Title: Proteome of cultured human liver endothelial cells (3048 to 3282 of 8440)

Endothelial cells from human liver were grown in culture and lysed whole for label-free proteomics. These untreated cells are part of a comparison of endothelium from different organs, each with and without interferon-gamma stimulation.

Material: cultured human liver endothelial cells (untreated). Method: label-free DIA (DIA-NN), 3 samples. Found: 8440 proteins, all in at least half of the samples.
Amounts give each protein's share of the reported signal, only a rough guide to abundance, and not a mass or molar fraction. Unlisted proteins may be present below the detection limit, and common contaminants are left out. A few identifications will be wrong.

gene	name	amount (ppm)
MRPS15	Small ribosomal subunit protein uS15m	29
DDX19B	ATP-dependent RNA helicase DDX19B	29
GLIPR2	Golgi-associated plant pathogenesis-related protein 1	29
DARS2	Aspartate--tRNA ligase, mitochondrial	29
STIM1	Stromal interaction molecule 1	29
BYSL	Bystin	29
BLOC1S2	Biogenesis of lysosome-related organelles complex 1 subunit 2	29
EIF4G3	Eukaryotic translation initiation factor 4 gamma 3	29
SMARCA5	SWI/SNF-related matrix-associated actin-dependent regulator of chromatin subfamily A member 5	29
VPS28	Vacuolar protein sorting-associated protein 28 homolog	29
MRPL28	Large ribosomal subunit protein bL28m	29
HARS2	Histidine--tRNA ligase, mitochondrial	29
RABL3	Rab-like protein 3	29
TRAPPC2L	Trafficking protein particle complex subunit 2-like protein	29
IDH3B	Isocitrate dehydrogenase [NAD] subunit beta, mitochondrial	29
TRADD	Tumor necrosis factor receptor type 1-associated DEATH domain protein	29
SIDT2	SID1 transmembrane family member 2	29
GCA	Grancalcin	29
APIP	Methylthioribulose-1-phosphate dehydratase	29
SLC35F6	Solute carrier family 35 member F6	29
P3H2	Prolyl 3-hydroxylase 2	29
RBFOX2	RNA binding protein fox-1 homolog 2	29
SNX4	Sorting nexin-4	29
VPS16	Vacuolar protein sorting-associated protein 16 homolog	29
SELENOS	Selenoprotein S	29
ENTPD1	Ectonucleoside triphosphate diphosphohydrolase 1	29
MAOB	Amine oxidase [flavin-containing] B	29
APOOL	MICOS complex subunit MIC27	29
LIN7A/LIN7C	Protein lin-7 homolog A	29
BABAM1	BRISC and BRCA1-A complex member 1	29
BACC1	BPTF-associated chromatin complex component 1	29
PRKCH	Protein kinase C eta type	29
IMP4	U3 small nucleolar ribonucleoprotein protein IMP4	29
ATAD1	Outer mitochondrial transmembrane helix translocase	29
SLC12A2	Solute carrier family 12 member 2	29
PCYT2	Ethanolamine-phosphate cytidylyltransferase	29
CBX5	Chromobox protein homolog 5	29
TMEM97	Sigma intracellular receptor 2	29
SLC25A10	Mitochondrial dicarboxylate carrier	29
CNPY3	Protein canopy homolog 3	29
MRPS28	Small ribosomal subunit protein bS1m	29
HMGCS1	Hydroxymethylglutaryl-CoA synthase, cytoplasmic	29
PYCR2	Pyrroline-5-carboxylate reductase 2	29
WIPF2	WAS/WASL-interacting protein family member 2	29
ADAM15	Disintegrin and metalloproteinase domain-containing protein 15	29
RPS6KA3	Ribosomal protein S6 kinase alpha-3	29
PLSCR3	Phospholipid scramblase 3	29
GOSR2	Golgi SNAP receptor complex member 2	29
EGFL7	Epidermal growth factor-like protein 7	29
TPD52	Tumor protein D52	28
ARFGEF1	Brefeldin A-inhibited guanine nucleotide-exchange protein 1	28
FAF1	FAS-associated factor 1	28
MROH1	Maestro heat-like repeat-containing protein family member 1	28
TAMM41	Phosphatidate cytidylyltransferase, mitochondrial	28
EXOC6	Exocyst complex component 6	28
MAPRE3	Microtubule-associated protein RP/EB family member 3	28
PCID2	PCI domain-containing protein 2	28
EPN2	Epsin-2	28
GRSF1	G-rich sequence factor 1	28
ARAP1	Arf-GAP with Rho-GAP domain, ANK repeat and PH domain-containing protein 1	28
MRE11	Double-strand break repair protein MRE11	28
HAT1	Histone acetyltransferase type B catalytic subunit	28
AHCYL1	S-adenosylhomocysteine hydrolase-like protein 1	28
NUP35	Nucleoporin NUP35	28
BLOC1S3	Biogenesis of lysosome-related organelles complex 1 subunit 3	28
PAPOLA	Poly(A) polymerase alpha	28
RBM10	RNA-binding protein 10	28
SH3D19	SH3 domain-containing protein 19	28
MRPS17	Small ribosomal subunit protein uS17m	28
RPP25	Ribonuclease P protein subunit p25	28
NFKB2	Nuclear factor NF-kappa-B p100 subunit	28
SLC35A4	SLC35A4 upstream open reading frame protein	28
KRR1	KRR1 small subunit processome component homolog	28
COA6	Cytochrome c oxidase assembly factor 6 homolog	28
PLXNB2	Plexin-B2	28
FXR2	RNA-binding protein FXR2	28
B3GAT3	Galactosylgalactosylxylosylprotein 3-beta-glucuronosyltransferase 3	28
PITHD1	PITH domain-containing protein 1	28
XPO7	Exportin-7	28
TRIM47	E3 ubiquitin-protein ligase TRIM47	28
ACSL1	Long-chain-fatty-acid--CoA ligase 1	28
MYO5B/MYO5A	Unconventional myosin-Vb	28
PEAR1	Platelet endothelial aggregation receptor 1	28
IREB2	Iron-responsive element-binding protein 2	28
CHERP	Calcium homeostasis endoplasmic reticulum protein	28
TSNAX	Translin-associated protein X	28
DEGS1	Sphingolipid delta(4)-desaturase DES1	28
DNAJC11	DnaJ homolog subfamily C member 11	28
EMC2	ER membrane protein complex subunit 2	28
ENOSF1	Mitochondrial enolase superfamily member 1	28
COL5A2	Collagen alpha-2(V) chain	28
ALDH1A2	Retinal dehydrogenase 2	28
GNAI1	Guanine nucleotide-binding protein G(i) subunit alpha-1	28
PPM1A	Protein phosphatase 1A	28
WASHC4	WASH complex subunit 4	28
SUOX	Sulfite oxidase, mitochondrial	28
PPP1R12C	Protein phosphatase 1 regulatory subunit 12C	28
HEG1	Protein HEG homolog 1	28
KIF13B	Kinesin-like protein KIF13B	28
TTYH3	Protein tweety homolog 3	28
RFT1	Man(5)GlcNAc(2)-PP-dolichol translocation protein RFT1	28
ACOT1	Acyl-coenzyme A thioesterase 1	28
CTTNBP2NL	CTTNBP2 N-terminal-like protein	28
STRN4	Striatin-4	28
ETV6	Transcription factor ETV6	28
NVL	Nuclear valosin-containing protein-like	28
PPP1R8	Nuclear inhibitor of protein phosphatase 1	28
BCAS2	Pre-mRNA-splicing factor SPF27	28
RIPK2	Receptor-interacting serine/threonine-protein kinase 2	28
UBE4A	Ubiquitin conjugation factor E4 A	28
LPCAT1	Lysophosphatidylcholine acyltransferase 1	28
RAB11FIP5	Rab11 family-interacting protein 5	28
WDFY1	WD repeat and FYVE domain-containing protein 1	28
MRPL53	Large ribosomal subunit protein mL53	28
WDR43	WD repeat-containing protein 43	28
OPA3	Optic atrophy 3 protein	28
PLAT	Tissue-type plasminogen activator	28
LIG4	DNA ligase 4	28
PRRC2B	Protein PRRC2B	28
IDH3G	Isocitrate dehydrogenase [NAD] subunit gamma, mitochondrial	28
MRPS18B	Small ribosomal subunit protein mS40	28
TOR1A	Torsin-1A	27
PLSCR1	Phospholipid scramblase 1	27
COPG2	Coatomer subunit gamma-2	27
WLS	Protein wntless homolog	27
SETD3	Actin-histidine N-methyltransferase	27
EXOSC1	Exosome complex component CSL4	27
ERGIC3	Endoplasmic reticulum-Golgi intermediate compartment protein 3	27
MTHFD2	Bifunctional methylenetetrahydrofolate dehydrogenase/cyclohydrolase, mitochondrial	27
RNF20	E3 ubiquitin-protein ligase BRE1A	27
UBE2G1	Ubiquitin-conjugating enzyme E2 G1	27
TRIP4	Activating signal cointegrator 1	27
NFKBIB	NF-kappa-B inhibitor beta	27
NUDT3	Diphosphoinositol polyphosphate phosphohydrolase 1	27
DGLUCY	D-glutamate cyclase, mitochondrial	27
GLYR1	Cytokine-like nuclear factor N-PAC	27
MFN2	Mitofusin-2	27
TRAPPC4	Trafficking protein particle complex subunit 4	27
STXBP2	Syntaxin-binding protein 2	27
POGLUT2	Protein O-glucosyltransferase 2	27
FOXK1	Forkhead box protein K1	27
PSME3IP1	PSME3-interacting protein	27
SEC14L2	SEC14-like protein 2	27
NDUFB5	NADH dehydrogenase [ubiquinone] 1 beta subcomplex subunit 5, mitochondrial	27
DIS3L2	DIS3-like exonuclease 2	27
POGLUT3	Protein O-glucosyltransferase 3	27
CAP2	Adenylyl cyclase-associated protein 2	27
MMGT1	ER membrane protein complex subunit 5	27
MRPL24	Large ribosomal subunit protein uL24m	27
ATP2B1	Plasma membrane calcium-transporting ATPase 1	27
SIGMAR1	Sigma non-opioid intracellular receptor 1	27
MT-ND4	NADH-ubiquinone oxidoreductase chain 4	27
NUFIP2	FMR1-interacting protein NUFIP2	27
RIPOR1	Rho family-interacting cell polarization regulator 1	27
MRRF	Ribosome-recycling factor, mitochondrial	27
PHIP	PH-interacting protein	27
CASP4	Caspase-4	27
GGCX	Vitamin K-dependent gamma-carboxylase	27
SLC30A1	Proton-coupled zinc antiporter SLC30A1	27
MRPL27	Large ribosomal subunit protein bL27m	27
BRCC3	Lys-63-specific deubiquitinase BRCC36	27
DENND10	DENN domain-containing protein 10	27
ASRGL1	Isoaspartyl peptidase/L-asparaginase	27
SLFN5	Schlafen family member 5	27
TRAPPC5	Trafficking protein particle complex subunit 5	27
SRGAP2	SLIT-ROBO Rho GTPase-activating protein 2	27
SLC31A1	High affinity copper uptake protein 1	27
NECAP1	Adaptin ear-binding coat-associated protein 1	27
NUP58	Nucleoporin p58/p45	27
TTC38	Tetratricopeptide repeat protein 38	27
DESI1	Desumoylating isopeptidase 1	27
BIN3	Bridging integrator 3	27
CERT1	Ceramide transfer protein	27
AGFG2	Arf-GAP domain and FG repeat-containing protein 2	27
SIN3A	Paired amphipathic helix protein Sin3a	27
RCL1	RNA 3'-terminal phosphate cyclase-like protein	27
PPP3CC	Serine/threonine-protein phosphatase 2B catalytic subunit gamma isoform	27
OSTM1	Osteopetrosis-associated transmembrane protein 1	27
ZNF318	Zinc finger protein 318	27
ARID4B	AT-rich interactive domain-containing protein 4B	27
NDUFA11	NADH dehydrogenase [ubiquinone] 1 alpha subcomplex subunit 11	27
CCZ1B/CCZ1	Vacuolar fusion protein CCZ1 homolog B	27
AFAP1	Actin filament-associated protein 1	27
DCAF8	DDB1- and CUL4-associated factor 8	27
NME3	Nucleoside diphosphate kinase 3	27
DIS3	Exosome complex exonuclease RRP44	27
TMEM106B	Transmembrane protein 106B	26
WDR36	WD repeat-containing protein 36	26
ZDHHC13	Palmitoyltransferase ZDHHC13	26
CLPX	ATP-dependent clpX-like chaperone, mitochondrial	26
EMC10	ER membrane protein complex subunit 10	26
SSU72	RNA polymerase II subunit A C-terminal domain phosphatase SSU72	26
MARCHF5	E3 ubiquitin-protein ligase MARCHF5	26
AKAP9	A-kinase anchor protein 9	26
COLEC12	Collectin-12	26
CRIM1	Cysteine-rich motor neuron 1 protein	26
VPS26B	Vacuolar protein sorting-associated protein 26B	26
ADGRF5	Adhesion G protein-coupled receptor F5	26
BUD31	Protein BUD31 homolog	26
PGPEP1	Pyroglutamyl-peptidase 1	26
INPP1	Inositol polyphosphate 1-phosphatase	26
WDR12	Ribosome biogenesis protein WDR12	26
ADAM17	Disintegrin and metalloproteinase domain-containing protein 17	26
MKLN1	Muskelin	26
BRD4	Bromodomain-containing protein 4	26
KIAA2013	Uncharacterized protein KIAA2013	26
WDR82	WD repeat-containing protein 82	26
BAG5	BAG family molecular chaperone regulator 5	26
ABLIM3	Actin-binding LIM protein 3	26
GHITM	Growth hormone-inducible transmembrane protein	26
MMP2	72 kDa type IV collagenase	26
MAPK9	Mitogen-activated protein kinase 9	26
RPF2	Ribosome production factor 2 homolog	26
SMNDC1	Survival of motor neuron-related-splicing factor 30	26
CISD1	CDGSH iron-sulfur domain-containing protein 1	26
CHRAC1	Chromatin accessibility complex protein 1	26
ARHGEF17	Rho guanine nucleotide exchange factor 17	26
EXOSC8	Exosome complex component RRP43	26
APOL3	Apolipoprotein L3	26
COMMD5	COMM domain-containing protein 5	26
F13A1	Coagulation factor XIII A chain	26
RNF126	E3 ubiquitin-protein ligase RNF126	26
HSD17B11	Estradiol 17-beta-dehydrogenase 11	26
PRNP	Major prion protein	26
HSD17B8	(3R)-3-hydroxyacyl-CoA dehydrogenase	26
F8	Coagulation factor VIII	26
NOL9	Polynucleotide 5'-hydroxyl-kinase NOL9	26
TM7SF3	Transmembrane 7 superfamily member 3	26
MEPCE	7SK snRNA methylphosphate capping enzyme	26
ADAMTS1	A disintegrin and metalloproteinase with thrombospondin motifs 1	26
C4A	Complement C4-A	26
NXF1	Nuclear RNA export factor 1	26
BNIP1	Vesicle transport protein SEC20	26
DPP4	Dipeptidyl peptidase 4	26
COMMD2	COMM domain-containing protein 2	26